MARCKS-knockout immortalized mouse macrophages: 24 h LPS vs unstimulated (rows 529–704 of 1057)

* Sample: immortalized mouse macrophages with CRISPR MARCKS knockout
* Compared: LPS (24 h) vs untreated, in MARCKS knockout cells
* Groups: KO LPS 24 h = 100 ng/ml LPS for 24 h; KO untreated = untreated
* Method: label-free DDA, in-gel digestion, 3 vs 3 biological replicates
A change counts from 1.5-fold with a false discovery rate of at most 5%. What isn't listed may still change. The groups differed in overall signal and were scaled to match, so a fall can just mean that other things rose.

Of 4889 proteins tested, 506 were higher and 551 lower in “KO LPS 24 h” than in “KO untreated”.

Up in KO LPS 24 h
* Limd2 (LIM domain-containing protein 2) [Q8BGB5] — 1.9×, 3/3 agree, q=0.008
* Eif1ad (Probable RNA-binding protein EIF1AD) [Q3THJ3] — 1.9×, 3/3 agree, q=0.002
* Orc4 (Origin recognition complex subunit 4) [O88708] — 1.9×, 3/3 agree, q=0.005
* Nit1 (Deaminated glutathione amidase) [Q8VDK1] — 1.9×, 3/3 agree, q=0.0001
* Ifi35 (Interferon-induced 35 kDa protein homolog) [Q9D8C4] — 1.9×, 3/3 agree, q=0.003
* Znrd2 (Protein ZNRD2) [P56873] — 1.9×, 3/3 agree, q=0.04
* LRWD1 (Leucine-rich repeat and WD repeat-containing protein 1) [Q8BUI3] — 1.9×, 3/3 agree, q=0.004
* Snx18 (Sorting nexin-18) [Q91ZR2] — 1.9×, 3/3 agree, q=0.004
* Pola2 (DNA polymerase alpha subunit B) [P33611] — 1.9×, 3/3 agree, q=0.002
* Cebpb (CCAAT/enhancer-binding protein beta) [P28033] — 1.9×, 3/3 agree, q=0.002
* Eif4g2 (Eukaryotic translation initiation factor 4 gamma 2) [Q62448] — 1.9×, 3/3 agree, q=3e-05
* Rprd1a (Regulation of nuclear pre-mRNA domain-containing protein 1A) [Q8VDS4] — 1.9×, 3/3 agree, q=0.02
* Aen (Apoptosis-enhancing nuclease) [Q9CZI9] — 1.9×, 3/3 agree, q=0.03
* Chchd2 (Coiled-coil-helix-coiled-coil-helix domain-containing protein 2) [Q9D1L0] — 1.9×, 3/3 agree, q=0.02
* Trex1 (Three-prime repair exonuclease 1) [Q91XB0] — 1.9×, 3/3 agree, q=0.02
* Ppm1b (Protein phosphatase 1B) [P36993] — 1.9×, 3/3 agree, q=0.05
* Orc5 (Origin recognition complex subunit 5) [Q9WUV0] — 1.9×, 3/3 agree, q=0.02
* Ebna1bp2 (Probable rRNA-processing protein EBP2) [Q9D903] — 1.9×, 3/3 agree, q=0.0004
* Szrd1 (SUZ RNA-binding domain-containing) [Q6NXN1] — 1.9×, 3/3 agree, q=0.009
* Whr1 (Winged helix repair factor 1) [Q9JHN8] — 1.9×, 3/3 agree, q=0.03
* Eif2ak2 (Interferon-induced, double-stranded RNA-activated protein kinase) [Q03963] — 1.9×, 3/3 agree, q=0.002
* Oasl1 (2'-5'-oligoadenylate synthase-like protein 1) [Q8VI94] — 1.9×, 3/3 agree, q=0.03
* Cdk7 (Cyclin-dependent kinase 7) [Q03147] — 1.9×, 3/3 agree, q=0.002
* Mnat1 (CDK-activating kinase assembly factor MAT1) [P51949] — 1.9×, 3/3 agree, q=0.009
* Nsun5 (28S rRNA (cytosine-C(5))-methyltransferase) [Q8K4F6] — 1.9×, 3/3 agree, q=0.02
* Slc7a5 (Large neutral amino acids transporter small subunit 1) [Q9Z127] — 1.9×, 3/3 agree, q=0.0008
* Rcl1 (RNA 3'-terminal phosphate cyclase-like protein) [Q9JJT0] — 1.9×, 3/3 agree, q=0.001
* Thoc7 (THO complex subunit 7 homolog) [Q7TMY4] — 1.9×, 3/3 agree, q=0.03
* Gng12 (Guanine nucleotide-binding protein G(I)/G(S)/G(O) subunit gamma-12) [Q9DAS9] — 1.9×, 3/3 agree, q=0.04
* Lin7c (Protein lin-7 homolog C) [O88952] — 1.8×, 3/3 agree, q=0.008
* Rrp8 (Ribosomal RNA-processing protein 8) [Q9DB85] — 1.8×, 3/3 agree, q=0.03
* Smc6 (Structural maintenance of chromosomes protein 6) [Q924W5] — 1.8×, 3/3 agree, q=0.02
* Sharpin (Sharpin) [Q91WA6] — 1.8×, 3/3 agree, q=0.01
* Eef1akmt1 (EEF1A lysine methyltransferase 1) [Q9CY45] — 1.8×, 3/3 agree, q=0.02
* Gnl2 (Nucleolar GTP-binding protein 2) [Q99LH1] — 1.8×, 3/3 agree, q=0.004
* Mapkapk2 (MAP kinase-activated protein kinase 2) [P49138] — 1.8×, 3/3 agree, q=0.006
* Trpc4ap (Short transient receptor potential channel 4-associated protein) [Q9JLV2] — 1.8×, 3/3 agree, q=0.03
* Larp4b (La-related protein 4B) [Q6A0A2] — 1.8×, 3/3 agree, q=0.04
* Ppp4r2 (Serine/threonine-protein phosphatase 4 regulatory subunit 2) [Q0VGB7] — 1.8×, 3/3 agree, q=0.02
* Ciao2b (Cytosolic iron-sulfur assembly component 2B) [Q9D187] — 1.8×, 3/3 agree, q=0.04
* Stat1 (Signal transducer and activator of transcription 1) [P42225] — 1.8×, 3/3 agree, q=0.0001
* Eps15l1 (Epidermal growth factor receptor substrate 15-like 1) [Q60902] — 1.8×, 3/3 agree, q=0.008
* Galnt6 (Polypeptide N-acetylgalactosaminyltransferase 6) [Q8C7U7] — 1.8×, 3/3 agree, q=0.02
* Rrp12 (RRP12-like protein) [Q6P5B0] — 1.8×, 3/3 agree, q=0.002
* Dusp12 (Dual specificity protein phosphatase 12) [Q9D0T2] — 1.8×, 3/3 agree, q=0.02
* Srfbp1 (Serum response factor-binding protein 1) [Q9CZ91] — 1.8×, 3/3 agree, q=0.003
* Cdv3 (Protein CDV3) [Q4VAA2] — 1.8×, 3/3 agree, q=0.001
* Med15 (Mediator of RNA polymerase II transcription subunit 15) [Q924H2] — 1.8×, 3/3 agree, q=0.03
* Tut1 (Speckle targeted PIP5K1A-regulated poly(A) polymerase) [Q8R3F9] — 1.8×, 3/3 agree, q=0.02
* Upf2 (Regulator of nonsense transcripts 2) [A2AT37] — 1.8×, 3/3 agree, q=0.01
* Map7d1 (MAP7 domain-containing protein 1) [A2AJI0] — 1.8×, 3/3 agree, q=0.02
* Slc4a7 (Sodium bicarbonate cotransporter 3) [Q8BTY2] — 1.8×, 3/3 agree, q=0.007
* Arid1a (AT-rich interactive domain-containing protein 1A) [A2BH40] — 1.8×, 3/3 agree, q=0.02
* Map2k7 (Dual specificity mitogen-activated protein kinase kinase 7) [Q8CE90] — 1.8×, 3/3 agree, q=0.02
* Denr (Density-regulated protein) [Q9CQJ6] — 1.8×, 3/3 agree, q=0.0006
* Skap2 (Src kinase-associated phosphoprotein 2) [Q3UND0] — 1.8×, 3/3 agree, q=0.0003
* Usp15 (Ubiquitin carboxyl-terminal hydrolase 15) [Q8R5H1] — 1.8×, 3/3 agree, q=0.001
* Tuba1a (Tubulin alpha-1A chain) [P68369] — 1.8×, 3/3 agree, q=0.004
* Prrc2a (Protein PRRC2A) [Q7TSC1] — 1.8×, 3/3 agree, q=0.03
* Nap1l1 (Nucleosome assembly protein 1-like 1) [P28656] — 1.8×, 3/3 agree, q=7e-05
* Ddx31 (ATP-dependent DNA helicase DDX31) [Q6NZQ2] — 1.8×, 3/3 agree, q=0.004
* Gpx1 (Glutathione peroxidase 1) [P11352] — 1.8×, 3/3 agree, q=0.004
* Vma12 (Vacuolar ATPase assembly protein VMA12) [Q5SYH2] — 1.8×, 3/3 agree, q=0.01
* Syk (Tyrosine-protein kinase SYK) [P48025] — 1.8×, 3/3 agree, q=0.0004
* Eif2b1 (Translation initiation factor eIF2B subunit alpha) [Q99LC8] — 1.7×, 3/3 agree, q=0.0003
* Rbm34 (RNA-binding protein 34) [Q8C5L7] — 1.7×, 3/3 agree, q=0.006
* Cdca8 (Borealin) [Q8BHX3] — 1.7×, 3/3 agree, q=0.02
* Pigu (GPI-anchor transamidase component PIGU) [Q8K358] — 1.7×, 3/3 agree, q=0.02
* Rwdd1 (RWD domain-containing protein 1) [Q9CQK7] — 1.7×, 3/3 agree, q=0.01
* Gatad2a (Transcriptional repressor p66 alpha) [Q8CHY6] — 1.7×, 3/3 agree, q=0.0008
* Ankrd17 (Ankyrin repeat domain-containing protein 17) [Q99NH0] — 1.7×, 3/3 agree, q=0.03
* Rps29 (Small ribosomal subunit protein uS14) [P62274] — 1.7×, 3/3 agree, q=0.006
* Nckap5l (Nck-associated protein 5-like) [Q6GQX2] — 1.7×, 3/3 agree, q=0.05
* Nop9 (Nucleolar protein 9) [Q8BMC4] — 1.7×, 3/3 agree, q=0.0004
* Ube2s (Ubiquitin-conjugating enzyme E2 S) [Q921J4] — 1.7×, 3/3 agree, q=0.009
* Atr (Serine/threonine-protein kinase ATR) [Q9JKK8] — 1.7×, 3/3 agree, q=0.005
* Prpsap1 (Phosphoribosyl pyrophosphate synthase-associated protein 1) [Q9D0M1] — 1.7×, 3/3 agree, q=0.001
* Tyms (Thymidylate synthase) [P07607] — 1.7×, 3/3 agree, q=0.002
* Sra1 (Steroid receptor RNA activator 1) [Q80VJ2] — 1.7×, 3/3 agree, q=0.05
* Rps23 (Small ribosomal subunit protein uS12) [P62267] — 1.7×, 3/3 agree, q=0.0004
* Smn1 (Survival motor neuron protein) [P97801] — 1.7×, 3/3 agree, q=0.04
* Smcr8 (Guanine nucleotide exchange protein SMCR8) [Q3UMB5] — 1.7×, 3/3 agree, q=0.02
* Washc5 (WASH complex subunit 5) [Q8C2E7] — 1.7×, 3/3 agree, q=0.0003
* Ikbke (Inhibitor of nuclear factor kappa-B kinase subunit epsilon) [Q9R0T8] — 1.7×, 3/3 agree, q=0.006
* Ccdc86 (Coiled-coil domain-containing protein 86) [Q9JJ89] — 1.7×, 3/3 agree, q=0.001
* Suz12 (Polycomb protein Suz12) [Q80U70] — 1.7×, 3/3 agree, q=0.02
* Dhx30 (ATP-dependent RNA helicase DHX30) [Q99PU8] — 1.7×, 3/3 agree, q=0.008
* Mark2 (Serine/threonine-protein kinase MARK2) [Q05512] — 1.7×, 3/3 agree, q=0.02

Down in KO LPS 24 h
* Arhgap25 (Rho GTPase-activating protein 25) [Q8BYW1] — 2.1×, 3/3 agree, q=0.001
* Abl2 (Tyrosine-protein kinase ABL2) [Q4JIM5] — 2.1×, 3/3 agree, q=0.008
* Lyplal1 (Lysophospholipase-like protein 1) [Q3UFF7] — 2.1×, 3/3 agree, q=0.005
* Uqcc5 (Ubiquinol-cytochrome c reductase complex assembly factor 5) [Q8C1Q6] — 2.1×, 3/3 agree, q=0.03
* Rnh1 (Ribonuclease inhibitor) [Q91VI7] — 2.1×, 3/3 agree, q=2e-05
* Dpp7 (Dipeptidyl peptidase 2) [Q9ET22] — 2.1×, 3/3 agree, q=0.0008
* Nrbp1 (Nuclear receptor-binding protein) [Q99J45] — 2.1×, 3/3 agree, q=0.001
* Tradd (Tumor necrosis factor receptor type 1-associated DEATH domain protein) [Q3U0V2] — 2.1×, 3/3 agree, q=0.02
* Otud7b (OTU domain-containing protein 7B) [B2RUR8] — 2.1×, 3/3 agree, q=0.002
* Dhdh (Trans-1,2-dihydrobenzene-1,2-diol dehydrogenase) [Q9DBB8] — 2.1×, 3/3 agree, q=0.01
* Abhd12 (Lysophosphatidylserine lipase ABHD12) [Q99LR1] — 2.1×, 3/3 agree, q=3e-05
* Vps39 (Vam6/Vps39-like protein) [Q8R5L3] — 2.1×, 3/3 agree, q=0.002
* Nfatc2 (Nuclear factor of activated T-cells, cytoplasmic 2) [Q60591] — 2.1×, 3/3 agree, q=0.0006
* Taok3 (Serine/threonine-protein kinase TAO3) [Q8BYC6] — 2.1×, 3/3 agree, q=0.02
* Cep55 (Centrosomal protein of 55 kDa) [Q8BT07] — 2.1×, 3/3 agree, q=0.002
* Aldh2 (Aldehyde dehydrogenase, mitochondrial) [P47738] — 2.1×, 3/3 agree, q=1e-05
* Pcyox1 (Prenylcysteine oxidase 1) [Q9CQF9] — 2.1×, 3/3 agree, q=0.005
* Itgb5 (Integrin beta-5) [O70309] — 2.1×, 3/3 agree, q=0.03
* Cebpz (CCAAT/enhancer-binding protein zeta) [P53569] — 2×, 3/3 agree, q=0.002
* Lyz2 (Lysozyme C-2) [P08905] — 2×, 3/3 agree, q=6e-05
* Daglb (Diacylglycerol lipase-beta) [Q91WC9] — 2×, 3/3 agree, q=0.005
* Inpp5d (Phosphatidylinositol 3,4,5-trisphosphate 5-phosphatase 1) [Q9ES52] — 2×, 3/3 agree, q=0.0001
* Mapk9 (Mitogen-activated protein kinase 9) [Q9WTU6] — 2×, 3/3 agree, q=0.003
* Mccc2 (Methylcrotonoyl-CoA carboxylase beta chain, mitochondrial) [Q3ULD5] — 2×, 3/3 agree, q=0.004
* Cope (Coatomer subunit epsilon) [O89079] — 2×, 3/3 agree, q=0.0003
* Ccdc51 (Mitochondrial potassium channel) [Q3URS9] — 2×, 3/3 agree, q=0.001
* Abcg2 (Broad substrate specificity ATP-binding cassette transporter ABCG2) [Q7TMS5] — 2×, 3/3 agree, q=0.004
* Camk1d (Calcium/calmodulin-dependent protein kinase type 1D) [Q8BW96] — 2×, 3/3 agree, q=0.01
* Tmed3 (Transmembrane emp24 domain-containing protein 3) [Q78IS1] — 2×, 3/3 agree, q=0.04
* Atg5 (Autophagy protein 5) [Q99J83] — 2×, 3/3 agree, q=0.0008
* Ap3m1 (AP-3 complex subunit mu-1) [Q9JKC8] — 2×, 3/3 agree, q=0.0006
* Ugt1a7 (UDP-glucuronosyltransferase 1A7) [Q6ZQM8] — 2×, 3/3 agree, q=0.0009
* Psmc4 (26S proteasome regulatory subunit 6B) [P54775] — 2×, 3/3 agree, q=0.0006
* Ncoa3 (Nuclear receptor coactivator 3) [O09000] — 2×, 3/3 agree, q=0.03
* Fabp4 (Fatty acid-binding protein, adipocyte) [P04117] — 2×, 3/3 agree, q=2e-05
* Acad8 (Isobutyryl-CoA dehydrogenase, mitochondrial) [Q9D7B6] — 2×, 3/3 agree, q=0.004
* Lmnb2 (Lamin-B2) [P21619] — 2×, 3/3 agree, q=0.0009
* Nme1 (Nucleoside diphosphate kinase A) [P15532] — 2×, 3/3 agree, q=0.0006
* Slc12a6 (Solute carrier family 12 member 6) [Q924N4] — 2×, 3/3 agree, q=0.008
* Mfsd1 (Lysosomal dipeptide transporter MFSD1) [Q9DC37] — 2×, 3/3 agree, q=0.03
* Scpep1 (Retinoid-inducible serine carboxypeptidase) [Q920A5] — 2×, 3/3 agree, q=9e-05
* Vdac3 (Non-selective voltage-gated ion channel VDAC3) [Q60931] — 2×, 3/3 agree, q=0.001
* Dhcr7 (7-dehydrocholesterol reductase) [O88455] — 2×, 3/3 agree, q=0.01
* Dok2 (Docking protein 2) [O70469] — 2×, 3/3 agree, q=0.001
* Toe1 (Target of EGR1 protein 1) [Q9D2E2] — 2×, 3/3 agree, q=0.007
* Pip4k2a (Phosphatidylinositol 5-phosphate 4-kinase type-2 alpha) [O70172] — 1.9×, 3/3 agree, q=0.002
* Acaa2 (3-ketoacyl-CoA thiolase, mitochondrial) [Q8BWT1] — 1.9×, 3/3 agree, q=0.0002
* Camk1 (Calcium/calmodulin-dependent protein kinase type 1) [Q91YS8] — 1.9×, 3/3 agree, q=7e-05
* Pycard (Apoptosis-associated speck-like protein containing a CARD) [Q9EPB4] — 1.9×, 3/3 agree, q=0.001
* Atp6v0a1 (V-type proton ATPase 116 kDa subunit a 1) [Q9Z1G4] — 1.9×, 3/3 agree, q=0.0002
* Hexb (Beta-hexosaminidase subunit beta) [P20060] — 1.9×, 3/3 agree, q=4e-05
* Ctss (Cathepsin S) [O70370] — 1.9×, 3/3 agree, q=6e-05
* Tpp1 (Tripeptidyl-peptidase 1) [O89023] — 1.9×, 3/3 agree, q=0.0003
* Gstm1 (Glutathione S-transferase Mu 1) [P10649] — 1.9×, 3/3 agree, q=4e-05
* Echdc1 (Ethylmalonyl-CoA decarboxylase) [Q9D9V3] — 1.9×, 3/3 agree, q=0.003
* Adh5 (Alcohol dehydrogenase class-3) [P28474] — 1.9×, 3/3 agree, q=0.0003
* Vwa5a (von Willebrand factor A domain-containing protein 5A) [Q99KC8] — 1.9×, 3/3 agree, q=7e-05
* Rbks (Ribokinase) [Q8R1Q9] — 1.9×, 3/3 agree, q=0.04
* Dpm3 (Dolichol-phosphate mannosyltransferase subunit 3) [Q9D1Q4] — 1.9×, 3/3 agree, q=0.002
* Atad2 (ATPase family AAA domain-containing protein 2) [Q8CDM1] — 1.9×, 3/3 agree, q=0.01
* Ahcyl2 (Putative adenosylhomocysteinase 3) [Q68FL4] — 1.9×, 3/3 agree, q=0.002
* Lgals1 (Galectin-1) [P16045] — 1.9×, 3/3 agree, q=5e-05
* Eno3 (Beta-enolase) [P21550] — 1.9×, 3/3 agree, q=0.0003
* Anxa3 (Annexin A3) [O35639] — 1.9×, 3/3 agree, q=3e-05
* Srsf7 (Serine/arginine-rich splicing factor 7) [Q8BL97] — 1.9×, 3/3 agree, q=0.003
* Mpst (3-mercaptopyruvate sulfurtransferase) [Q99J99] — 1.9×, 3/3 agree, q=0.0003
* Plec (Plectin) [Q9QXS1] — 1.9×, 3/3 agree, q=7e-05
* Smpdl3a (Cyclic GMP-AMP phosphodiesterase SMPDL3A) [P70158] — 1.9×, 3/3 agree, q=0.004
* Sacm1l (Phosphatidylinositol-3-phosphatase SAC1) [Q9EP69] — 1.9×, 3/3 agree, q=0.001
* Setd6 (N-lysine methyltransferase SETD6) [Q9CWY3] — 1.9×, 3/3 agree, q=0.008
* Emd (Emerin) [O08579] — 1.9×, 3/3 agree, q=0.01
* Sphk2 (Sphingosine kinase 2) [Q9JIA7] — 1.9×, 3/3 agree, q=0.03
* Rbm25 (RNA-binding protein 25) [B2RY56] — 1.9×, 3/3 agree, q=0.002
* Mfsd5 (Molybdate-anion transporter) [Q921Y4] — 1.9×, 3/3 agree, q=0.03
* Prkra (Interferon-inducible double-stranded RNA-dependent protein kinase activator A) [Q9WTX2] — 1.9×, 3/3 agree, q=0.01
* Mrpl14 (Large ribosomal subunit protein uL14m) [Q9D1I6] — 1.9×, 3/3 agree, q=0.005
* Pld4 (5'-3' exonuclease PLD4) [Q8BG07] — 1.9×, 3/3 agree, q=0.0003
* Acyp1 (Acylphosphatase-1) [P56376] — 1.9×, 3/3 agree, q=0.002
* Fkbp15 (FK506-binding protein 15) [Q6P9Q6] — 1.9×, 3/3 agree, q=0.0006
* Wdr11 (WD repeat-containing protein 11) [Q8K1X1] — 1.8×, 3/3 agree, q=0.02
* Naxe (NAD(P)H-hydrate epimerase) [Q8K4Z3] — 1.8×, 3/3 agree, q=0.02
* Lpcat3 (Lysophospholipid acyltransferase 5) [Q91V01] — 1.8×, 3/3 agree, q=0.02
* Klc2 (Kinesin light chain 2) [O88448] — 1.8×, 3/3 agree, q=0.0007
* Tbc1d22a (TBC1 domain family member 22A) [Q8R5A6] — 1.8×, 3/3 agree, q=0.002
* Lrpap1 (Alpha-2-macroglobulin receptor-associated protein) [P55302] — 1.8×, 3/3 agree, q=4e-05
* Mycbp2 (E3 ubiquitin-protein ligase MYCBP2) [Q7TPH6] — 1.8×, 3/3 agree, q=0.0007
* Ptgs1 (Prostaglandin G/H synthase 1) [P22437] — 1.8×, 3/3 agree, q=0.0001
* Tmlhe (Trimethyllysine dioxygenase, mitochondrial) [Q91ZE0] — 1.8×, 3/3 agree, q=0.01